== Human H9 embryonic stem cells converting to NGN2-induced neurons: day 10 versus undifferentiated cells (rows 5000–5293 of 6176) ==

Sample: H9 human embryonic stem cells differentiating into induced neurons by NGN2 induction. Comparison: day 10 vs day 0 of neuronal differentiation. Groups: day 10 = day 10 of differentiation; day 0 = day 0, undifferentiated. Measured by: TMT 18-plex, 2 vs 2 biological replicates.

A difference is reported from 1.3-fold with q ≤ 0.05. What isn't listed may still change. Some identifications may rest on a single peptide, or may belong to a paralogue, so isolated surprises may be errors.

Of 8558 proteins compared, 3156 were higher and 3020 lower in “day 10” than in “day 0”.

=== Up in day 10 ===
ROBO1, Roundabout homolog 1 [1.5×, 2/2 agree]
APBB1, Amyloid beta precursor protein binding family B member 1 [1.5×, 2/2 agree]
SAE1, SUMO-activating enzyme subunit 1 [1.5×, 2/2 agree]
MRTFA, Isoform of Q969V6, Myocardin-related transcription factor A [1.5×, 2/2 agree]
DOCK10, Dedicator of cytokinesis protein 10 [1.5×, 2/2 agree]
TBK1, Serine/threonine-protein kinase TBK1 [1.5×, 2/2 agree]
NDUFB10, NADH dehydrogenase [ubiquinone] 1 beta subcomplex subunit 10 [1.5×, 2/2 agree]
PRDM11, Isoform of Q9NQV5, PR domain-containing protein 11 [1.5×, 2/2 agree]
MAP3K2, Mitogen-activated protein kinase kinase kinase 2 [1.5×, 2/2 agree]
PI4KB, Phosphatidylinositol 4-kinase beta [1.5×, 2/2 agree]
SOX9, Transcription factor SOX-9 [1.5×, 2/2 agree]
RGS16, Regulator of G-protein signaling 16 [1.5×, 2/2 agree]
TDRKH, Tudor and KH domain-containing protein [1.5×, 2/2 agree]
COX7A2L, Cytochrome c oxidase subunit 7A2-like, mitochondrial [1.5×, 2/2 agree]
TET1, Methylcytosine dioxygenase TET1 [1.5×, 2/2 agree]
GPD2, Glycerol-3-phosphate dehydrogenase, mitochondrial [1.5×, 2/2 agree]
EXOC5, Exocyst complex component 5 [1.5×, 2/2 agree]
UBE3A, Ubiquitin-protein ligase E3A [1.5×, 2/2 agree]
ACTR2, Actin-related protein 2 [1.5×, 2/2 agree]
TJP1, Tight junction protein 1 [1.5×, 2/2 agree]
BCL2L13, Bcl-2-like protein 13 [1.5×, 2/2 agree]
LIPG, Endothelial lipase [1.5×, 2/2 agree]
SMPDL3A, Cyclic GMP-AMP phosphodiesterase SMPDL3A [1.5×, 2/2 agree]
RASA1, Ras GTPase-activating protein 1 [1.5×, 2/2 agree]
PPCS, Phosphopantothenate--cysteine ligase [1.5×, 2/2 agree]
KLHL11, Kelch-like protein 11 [1.5×, 2/2 agree]
RING1, E3 ubiquitin-protein ligase RING1 [1.5×, 2/2 agree]
GPR180, Integral membrane protein GPR180 [1.5×, 2/2 agree]
SNX6, Sorting nexin-6 [1.5×, 2/2 agree]
MAN2B1, Lysosomal alpha-mannosidase [1.5×, 2/2 agree]
CHST12, Carbohydrate sulfotransferase 12 [1.5×, 2/2 agree]
RXRB, Retinoic acid receptor RXR-beta [1.5×, 2/2 agree]
EIF4EBP2, Eukaryotic translation initiation factor 4E-binding protein 2 [1.5×, 2/2 agree]
OLA1, Obg-like ATPase 1 [1.5×, 2/2 agree]
GNPDA1, Glucosamine-6-phosphate deaminase 1 [1.5×, 2/2 agree]
RXRG, Retinoic acid receptor RXR-gamma [1.5×, 2/2 agree]
SUOX, Sulfite oxidase, mitochondrial [1.5×, 2/2 agree]
JPT2, Jupiter microtubule associated homolog 2 [1.5×, 2/2 agree]
UBXN11, UBX domain-containing protein 11 [1.5×, 2/2 agree]
TMEM134, Transmembrane protein 134 [1.5×, 2/2 agree]
DGKE, Diacylglycerol kinase epsilon [1.5×, 2/2 agree]
PPM1F, Protein phosphatase 1F [1.5×, 2/2 agree]
ASAP2, Arf-GAP with SH3 domain, ANK repeat and PH domain-containing protein 2 [1.5×, 2/2 agree]
NSD3, Histone-lysine N-methyltransferase NSD3 [1.5×, 2/2 agree]
GLRX, Glutaredoxin-1 [1.5×, 2/2 agree]
GBF1, Golgi-specific brefeldin A-resistance guanine nucleotide exchange factor 1 [1.5×, 2/2 agree]
ITFG2, KICSTOR complex protein ITFG2 [1.5×, 2/2 agree]
PSME2, Proteasome activator complex subunit 2 [1.5×, 2/2 agree]
NAP1L4, Nucleosome assembly protein 1-like 4 [1.5×, 2/2 agree]
HNRNPH2, Heterogeneous nuclear ribonucleoprotein H2 [1.5×, 2/2 agree]
HMG20A, High mobility group protein 20A [1.5×, 2/2 agree]
PIGQ, Phosphatidylinositol N-acetylglucosaminyltransferase subunit Q [1.5×, 2/2 agree]
VPS51, Vacuolar protein sorting-associated protein 51 homolog [1.5×, 2/2 agree]
CTPS1, CTP synthase 1 [1.5×, 2/2 agree]
PUS10, tRNA pseudouridine synthase Pus10 [1.5×, 2/2 agree]
SLC30A9, Proton-coupled zinc antiporter SLC30A9, mitochondrial [1.5×, 2/2 agree]
AP4E1, AP-4 complex subunit epsilon-1 [1.5×, 2/2 agree]
SEC61A2, Protein transport protein Sec61 subunit alpha isoform 2 [1.5×, 2/2 agree]
SLIT2, Slit homolog 2 protein [1.5×, 2/2 agree]
ATAD2B, ATPase family AAA domain-containing protein 2B [1.5×, 2/2 agree]
MIER3, Mesoderm induction early response protein 3 [1.5×, 2/2 agree]
NDUFB4, NADH dehydrogenase [ubiquinone] 1 beta subcomplex subunit 4 [1.5×, 2/2 agree]
STOML1, Stomatin-like protein 1 [1.5×, 2/2 agree]
PPIA, Peptidyl-prolyl cis-trans isomerase A [1.5×, 2/2 agree]
UBE2F, NEDD8-conjugating enzyme UBE2F [1.5×, 2/2 agree]
SLC39A6, Zinc transporter ZIP6 [1.5×, 2/2 agree]
ZHX3, Zinc fingers and homeoboxes protein 3 [1.5×, 2/2 agree]
PYROXD1, Pyridine nucleotide-disulfide oxidoreductase domain-containing protein 1 [1.5×, 2/2 agree]
GYPC, Glycophorin-C [1.5×, 2/2 agree]
RAB7A, Ras-related protein Rab-7a [1.5×, 2/2 agree]
ARHGDIA, Rho GDP-dissociation inhibitor 1 [1.5×, 2/2 agree]
GALM, Galactose mutarotase [1.5×, 2/2 agree]
EPHX2, Bifunctional epoxide hydrolase 2 [1.5×, 2/2 agree]
SLFN11, Schlafen family member 11 [1.5×, 2/2 agree]
ANKFY1, Rabankyrin-5 [1.5×, 2/2 agree]
STRIP2, Striatin-interacting protein 2 [1.5×, 2/2 agree]
CEP170P1, Cep170-like protein [1.5×, 2/2 agree]
GRAMD4, GRAM domain-containing protein 4 [1.5×, 2/2 agree]
MCUR1, Mitochondrial calcium uniporter regulator 1 [1.5×, 2/2 agree]
DCAF7, DDB1- and CUL4-associated factor 7 [1.5×, 2/2 agree]
ATG2B, Autophagy-related protein 2 homolog B [1.5×, 2/2 agree]
SDCCAG8, Serologically defined colon cancer antigen 8 [1.5×, 2/2 agree]
GCFC2, Intron Large complex component GCFC2 [1.5×, 2/2 agree]
ANP32E, Acidic leucine-rich nuclear phosphoprotein 32 family member E [1.5×, 2/2 agree]
XRN1, 5'-3' exoribonuclease 1 [1.5×, 2/2 agree]
TNS1, Tensin-1 [1.5×, 2/2 agree]
ATP6V1D, V-type proton ATPase subunit D [1.5×, 2/2 agree]
NIPA1, Magnesium transporter NIPA1 [1.5×, 2/2 agree]
DICER1, Endoribonuclease Dicer [1.5×, 2/2 agree]
CYLD, Ubiquitin carboxyl-terminal hydrolase CYLD [1.5×, 2/2 agree]
ABCD1, ATP-binding cassette sub-family D member 1 [1.5×, 2/2 agree]
CAMK2G, Calcium/calmodulin-dependent protein kinase type II subunit gamma [1.5×, 2/2 agree]
SBF2, Myotubularin-related protein 13 [1.5×, 2/2 agree]
ERCC6, DNA excision repair protein ERCC-6 [1.5×, 2/2 agree]
MTRF1L, Peptide chain release factor 1-like, mitochondrial [1.5×, 2/2 agree]
SNX11, Sorting nexin-11 [1.5×, 2/2 agree]
ZNF740, Zinc finger protein 740 [1.5×, 2/2 agree]
MARF1, Meiosis regulator and mRNA stability factor 1 [1.5×, 2/2 agree]
TYMS, Thymidylate synthase [1.5×, 2/2 agree]
ECHS1, Enoyl-CoA hydratase, mitochondrial [1.5×, 2/2 agree]
DUSP3, Dual specificity protein phosphatase 3 [1.5×, 2/2 agree]
ZNF276, Zinc finger protein 276 [1.5×, 2/2 agree]
ZFYVE19, Abscission/NoCut checkpoint regulator [1.5×, 2/2 agree]
GABARAPL2, Gamma-aminobutyric acid receptor-associated protein-like 2 [1.5×, 2/2 agree]
MIS12, Protein MIS12 homolog [1.5×, 2/2 agree]
EIF2B3, Translation initiation factor eIF2B subunit gamma [1.5×, 2/2 agree]
GPR107, Protein GPR107 [1.5×, 2/2 agree]
RAD23B, UV excision repair protein RAD23 homolog B [1.5×, 2/2 agree]
EHHADH, Peroxisomal bifunctional enzyme [1.5×, 2/2 agree]
ZBTB21, Zinc finger and BTB domain-containing protein 21 [1.5×, 2/2 agree]
PAQR4, Progestin and adipoQ receptor family member 4 [1.5×, 2/2 agree]
KIF3B, Kinesin-like protein KIF3B [1.5×, 2/2 agree]
BAG3, BAG family molecular chaperone regulator 3 [1.5×, 2/2 agree]
LRP11, Low-density lipoprotein receptor-related protein 11 [1.5×, 2/2 agree]
AP4B1, AP-4 complex subunit beta-1 [1.5×, 2/2 agree]
UNC119, Protein unc-119 homolog A [1.5×, 2/2 agree]
DNAJC9, DnaJ homolog subfamily C member 9 [1.5×, 2/2 agree]
SUGP2, SURP and G-patch domain-containing protein 2 [1.5×, 2/2 agree]
TUBGCP3, Gamma-tubulin complex component 3 [1.5×, 2/2 agree]
ZZEF1, Zinc finger ZZ-type and EF-hand domain-containing protein 1 [1.5×, 2/2 agree]
ISOC2, Isochorismatase domain-containing protein 2 [1.5×, 2/2 agree]
ACAA1, 3-ketoacyl-CoA thiolase, peroxisomal [1.5×, 2/2 agree]
NDUFAF5, Arginine-hydroxylase NDUFAF5, mitochondrial [1.5×, 2/2 agree]
MEX3A, RNA-binding protein MEX3A [1.5×, 2/2 agree]
MON1A, Vacuolar fusion protein MON1 homolog A [1.5×, 2/2 agree]
RAB21, Ras-related protein Rab-21 [1.5×, 2/2 agree]
YPEL3, Protein yippee-like 3 [1.5×, 2/2 agree]
LAMTOR1, Ragulator complex protein LAMTOR1 [1.5×, 2/2 agree]
NPEPPS, Puromycin-sensitive aminopeptidase [1.5×, 2/2 agree]
AKT2, RAC-beta serine/threonine-protein kinase [1.5×, 2/2 agree]
NDUFA10, NADH dehydrogenase [ubiquinone] 1 alpha subcomplex subunit 10, mitochondrial [1.5×, 2/2 agree]
RAB39B, Ras-related protein Rab-39B [1.5×, 2/2 agree]
ZBTB37, Zinc finger and BTB domain-containing protein 37 [1.5×, 2/2 agree]
AMZ2, Archaemetzincin-2 [1.5×, 2/2 agree]
TOMM7, Mitochondrial import receptor subunit TOM7 homolog [1.5×, 2/2 agree]
PRR14, Proline-rich protein 14 [1.5×, 2/2 agree]
GNB1L, Guanine nucleotide-binding protein subunit beta-like protein 1 [1.5×, 2/2 agree]
TXNDC16, Thioredoxin domain-containing protein 16 [1.5×, 2/2 agree]
KCTD5, BTB/POZ domain-containing protein KCTD5 [1.5×, 2/2 agree]
TPP1, Tripeptidyl-peptidase 1 [1.5×, 2/2 agree]
ATP5F1C, ATP synthase F(1) complex subunit gamma, mitochondrial [1.5×, 2/2 agree]
AKAP10, A-kinase anchor protein 10, mitochondrial [1.5×, 2/2 agree]
EEA1, Early endosome antigen 1 [1.5×, 2/2 agree]
ACOT13, Acyl-coenzyme A thioesterase 13 [1.5×, 2/2 agree]
PRX, Periaxin [1.5×, 2/2 agree]
ATG4B, Cysteine protease ATG4B [1.5×, 2/2 agree]
HECTD3, E3 ubiquitin-protein ligase HECTD3 [1.5×, 2/2 agree]

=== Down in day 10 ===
TACC1, Transforming acidic coiled-coil-containing protein 1 [1.5×, 2/2 agree]
CSNK1G3, Casein kinase I isoform gamma-3 [1.5×, 2/2 agree]
EIF6, Eukaryotic translation initiation factor 6 [1.5×, 2/2 agree]
LIMS1, LIM and senescent cell antigen-like-containing domain protein 1 [1.5×, 2/2 agree]
LENG8, Leukocyte receptor cluster member 8 [1.5×, 2/2 agree]
PIMREG, Protein PIMREG [1.5×, 2/2 agree]
KIF21A, Kinesin-like protein KIF21A [1.5×, 2/2 agree]
TMEM242, Transmembrane protein 242 [1.5×, 2/2 agree]
PCGF2, Polycomb group RING finger protein 2 [1.5×, 2/2 agree]
CDC27, Cell division cycle protein 27 homolog [1.5×, 2/2 agree]
TXNL4A, Thioredoxin-like protein 4A [1.5×, 2/2 agree]
NCKIPSD, NCK-interacting protein with SH3 domain [1.5×, 2/2 agree]
HSPBAP1, HSPB1-associated protein 1 [1.5×, 2/2 agree]
ASNSD1, Asparagine synthetase domain-containing protein 1 [1.5×, 2/2 agree]
RNF114, E3 ubiquitin-protein ligase RNF114 [1.5×, 2/2 agree]
BCL7B, B-cell CLL/lymphoma 7 protein family member B [1.5×, 2/2 agree]
ARHGAP11A, Rho GTPase-activating protein 11A [1.5×, 2/2 agree]
KIFC1, Kinesin-like protein KIFC1 [1.5×, 2/2 agree]
TRIOBP, TRIO and F-actin-binding protein [1.5×, 2/2 agree]
USP14, Ubiquitin carboxyl-terminal hydrolase 14 [1.5×, 2/2 agree]
CCT8, T-complex protein 1 subunit theta [1.5×, 2/2 agree]
SMC2, Structural maintenance of chromosomes protein 2 [1.5×, 2/2 agree]
RPS16, Small ribosomal subunit protein uS9 [1.5×, 2/2 agree]
RPS20, Small ribosomal subunit protein uS10 [1.5×, 2/2 agree]
PIAS3, E3 SUMO-protein ligase PIAS3 [1.5×, 2/2 agree]
C9orf78, Splicing factor C9orf78 [1.5×, 2/2 agree]
TENM3, Teneurin-3 [1.5×, 2/2 agree]
CARHSP1, Calcium-regulated heat-stable protein 1 [1.5×, 2/2 agree]
YBX1, Y-box-binding protein 1 [1.5×, 2/2 agree]
BUB3, Mitotic checkpoint protein BUB3 [1.5×, 2/2 agree]
ZNF408, Zinc finger protein 408 [1.5×, 2/2 agree]
MAIP1, m-AAA protease-interacting protein 1, mitochondrial [1.5×, 2/2 agree]
RUVBL2, RuvB-like 2 [1.5×, 2/2 agree]
RPUSD1, RNA pseudouridylate synthase domain-containing protein 1 [1.5×, 2/2 agree]
SMARCC1, SWI/SNF complex subunit SMARCC1 [1.5×, 2/2 agree]
SS18, Protein SSXT [1.5×, 2/2 agree]
TOR1B, Torsin-1B [1.5×, 2/2 agree]
ZMPSTE24, CAAX prenyl protease 1 homolog [1.5×, 2/2 agree]
PRRC1, Protein PRRC1 [1.5×, 2/2 agree]
FMNL3, Formin-like protein 3 [1.5×, 2/2 agree]
PTAR1, Protein prenyltransferase alpha subunit repeat-containing protein 1 [1.5×, 2/2 agree]
QTRT2, Queuine tRNA-ribosyltransferase accessory subunit 2 [1.5×, 2/2 agree]
WBP11, WW domain-binding protein 11 [1.5×, 2/2 agree]
PGP, Glycerol-3-phosphate phosphatase [1.5×, 2/2 agree]
MAN1B1, Endoplasmic reticulum mannosyl-oligosaccharide 1,2-alpha-mannosidase [1.5×, 2/2 agree]
SH3GL1, Endophilin-A2 [1.5×, 2/2 agree]
QARS1, Glutamine--tRNA ligase [1.5×, 2/2 agree]
PHLDB1, Pleckstrin homology-like domain family B member 1 [1.5×, 2/2 agree]
MCM2, DNA replication licensing factor MCM2 [1.5×, 2/2 agree]
HDLBP, Vigilin [1.5×, 2/2 agree]
SRSF9, Serine/arginine-rich splicing factor 9 [1.5×, 2/2 agree]
EXOSC6, Exosome complex component MTR3 [1.5×, 2/2 agree]
SCNM1, Sodium channel modifier 1 [1.5×, 2/2 agree]
FAM117B, Protein FAM117B [1.5×, 2/2 agree]
SLC7A6OS, Probable RNA polymerase II nuclear localization protein SLC7A6OS [1.5×, 2/2 agree]
TEP1, Telomerase protein component 1 [1.5×, 2/2 agree]
BFAR, Bifunctional apoptosis regulator [1.5×, 2/2 agree]
CCDC28A, Coiled-coil domain-containing protein 28A [1.5×, 2/2 agree]
EIF1AD, Probable RNA-binding protein EIF1AD [1.5×, 2/2 agree]
GSTT1, Glutathione S-transferase theta-1 [1.5×, 2/2 agree]
SMC3, Structural maintenance of chromosomes protein 3 [1.5×, 2/2 agree]
RBM33, RNA-binding protein 33 [1.5×, 2/2 agree]
MRPL47, Large ribosomal subunit protein uL29m [1.5×, 2/2 agree]
RASA2, Ras GTPase-activating protein 2 [1.5×, 2/2 agree]
PUM1, Pumilio homolog 1 [1.5×, 2/2 agree]
NFS1, Cysteine desulfurase [1.5×, 2/2 agree]
FBXO21, F-box only protein 21 [1.5×, 2/2 agree]
FTH1, Ferritin heavy chain [1.5×, 2/2 agree]
TONSL, Tonsoku-like protein [1.5×, 2/2 agree]
RNF216, E3 ubiquitin-protein ligase RNF216 [1.5×, 2/2 agree]
SAFB, Scaffold attachment factor B1 [1.5×, 2/2 agree]
HECTD1, Isoform of Q9ULT8, HECT-type E3 ubiquitin transferase [1.5×, 2/2 agree]
MCAT, Malonyl-CoA-acyl carrier protein transacylase, mitochondrial [1.5×, 2/2 agree]
SON, Protein SON [1.5×, 2/2 agree]
ANK1, Ankyrin-1 [1.5×, 2/2 agree]
SPATC1L, Speriolin-like protein [1.5×, 2/2 agree]
SRPRA, Signal recognition particle receptor subunit alpha [1.5×, 2/2 agree]
GPS2, G protein pathway suppressor 2 [1.5×, 2/2 agree]
SMC4, Structural maintenance of chromosomes protein 4 [1.5×, 2/2 agree]
CENPT, Centromere protein T [1.5×, 2/2 agree]
UGDH, UDP-glucose 6-dehydrogenase [1.5×, 2/2 agree]
EIF2B2, Translation initiation factor eIF2B subunit beta [1.4×, 2/2 agree]
ANAPC5, Anaphase-promoting complex subunit 5 [1.4×, 2/2 agree]
CLK1, Dual specificity protein kinase CLK1 [1.4×, 2/2 agree]
SETD2, Histone-lysine N-methyltransferase SETD2 [1.4×, 2/2 agree]
BOD1, Biorientation of chromosomes in cell division protein 1 [1.4×, 2/2 agree]
HMGCR, 3-hydroxy-3-methylglutaryl-coenzyme A reductase [1.4×, 2/2 agree]
UBXN4, UBX domain-containing protein 4 [1.4×, 2/2 agree]
EXOSC9, Exosome complex component RRP45 [1.4×, 2/2 agree]
ZC3H13, Zinc finger CCCH domain-containing protein 13 [1.4×, 2/2 agree]
TAF3, Transcription initiation factor TFIID subunit 3 [1.4×, 2/2 agree]
METTL18, Histidine protein methyltransferase 1 homolog [1.4×, 2/2 agree]
UBE2K, Ubiquitin-conjugating enzyme E2 K [1.4×, 2/2 agree]
LRRCC1, Leucine-rich repeat and coiled-coil domain-containing protein 1 [1.4×, 2/2 agree]
MRPL9, Large ribosomal subunit protein bL9m [1.4×, 2/2 agree]
ACBD3, Golgi resident protein GCP60 [1.4×, 2/2 agree]
TRIP11, Thyroid receptor-interacting protein 11 [1.4×, 2/2 agree]
PIK3R2, Phosphatidylinositol 3-kinase regulatory subunit beta [1.4×, 2/2 agree]
CLINT1, Clathrin interactor 1 [1.4×, 2/2 agree]
CHST14, Carbohydrate sulfotransferase 14 [1.4×, 2/2 agree]
SENP3, Sentrin-specific protease 3 [1.4×, 2/2 agree]
CCDC102A, Coiled-coil domain-containing protein 102A [1.4×, 2/2 agree]
RPS21, Small ribosomal subunit protein eS21 [1.4×, 2/2 agree]
DHX16, Pre-mRNA-splicing factor ATP-dependent RNA helicase DHX16 [1.4×, 2/2 agree]
GPN3, GPN-loop GTPase 3 [1.4×, 2/2 agree]
PTBP3, Polypyrimidine tract-binding protein 3 [1.4×, 2/2 agree]
BRD3, Bromodomain-containing protein 3 [1.4×, 2/2 agree]
BOLA3, BolA-like protein 3 [1.4×, 2/2 agree]
ABCD4, Lysosomal cobalamin transporter ABCD4 [1.4×, 2/2 agree]
NOL9, Polynucleotide 5'-hydroxyl-kinase NOL9 [1.4×, 2/2 agree]
GSPT1, Eukaryotic peptide chain release factor GTP-binding subunit ERF3A [1.4×, 2/2 agree]
SNRPB2, U2 small nuclear ribonucleoprotein B'' [1.4×, 2/2 agree]
LSM12, Protein LSM12 [1.4×, 2/2 agree]
MRS2, Magnesium transporter MRS2 homolog, mitochondrial [1.4×, 2/2 agree]
MTERF1, Transcription termination factor 1, mitochondrial [1.4×, 2/2 agree]
RSU1, Ras suppressor protein 1 [1.4×, 2/2 agree]
MMS22L, Protein MMS22-like [1.4×, 2/2 agree]
CLPX, ATP-dependent clpX-like chaperone, mitochondrial [1.4×, 2/2 agree]
MGAT4B, Alpha-1,3-mannosyl-glycoprotein 4-beta-N-acetylglucosaminyltransferase B [1.4×, 2/2 agree]
ABRAXAS1, BRCA1-A complex subunit Abraxas 1 [1.4×, 2/2 agree]
RIC8B, Chaperone Ric-8B [1.4×, 2/2 agree]
CEP152, Centrosomal protein of 152 kDa [1.4×, 2/2 agree]
TPD52L2, Tumor protein D54 [1.4×, 2/2 agree]
SDF2L1, Stromal cell-derived factor 2-like protein 1 [1.4×, 2/2 agree]
LPCAT4, Lysophospholipid acyltransferase LPCAT4 [1.4×, 2/2 agree]
MRPS22, Small ribosomal subunit protein mS22 [1.4×, 2/2 agree]
SAC3D1, SAC3 domain-containing protein 1 [1.4×, 2/2 agree]
SLC25A17, Peroxisomal membrane protein PMP34 [1.4×, 2/2 agree]
MITD1, MIT domain-containing protein 1 [1.4×, 2/2 agree]
BRD9, Bromodomain-containing protein 9 [1.4×, 2/2 agree]
WNK3, Serine/threonine-protein kinase WNK3 [1.4×, 2/2 agree]
HDAC3, Histone deacetylase 3 [1.4×, 2/2 agree]
ZNF414, Zinc finger protein 414 [1.4×, 2/2 agree]
METTL16, RNA N(6)-adenosine-methyltransferase METTL16 [1.4×, 2/2 agree]
ZMAT2, Zinc finger matrin-type protein 2 [1.4×, 2/2 agree]
MRPL20, Large ribosomal subunit protein bL20m [1.4×, 2/2 agree]
CDK9, Cyclin-dependent kinase 9 [1.4×, 2/2 agree]
DNPEP, Aspartyl aminopeptidase [1.4×, 2/2 agree]
SND1, Staphylococcal nuclease domain-containing protein 1 [1.4×, 2/2 agree]
YME1L1, ATP-dependent zinc metalloprotease YME1L1 [1.4×, 2/2 agree]
PRPF19, Pre-mRNA-processing factor 19 [1.4×, 2/2 agree]
MIIP, Migration and invasion-inhibitory protein [1.4×, 2/2 agree]
EPHA10, Ephrin type-A receptor 10 [1.4×, 2/2 agree]
UBL4A, Ubiquitin-like protein 4A [1.4×, 2/2 agree]
THOP1, Thimet oligopeptidase [1.4×, 2/2 agree]
PAXIP1, PAX-interacting protein 1 [1.4×, 2/2 agree]
TRAM1, Translocating chain-associated membrane protein 1 [1.4×, 2/2 agree]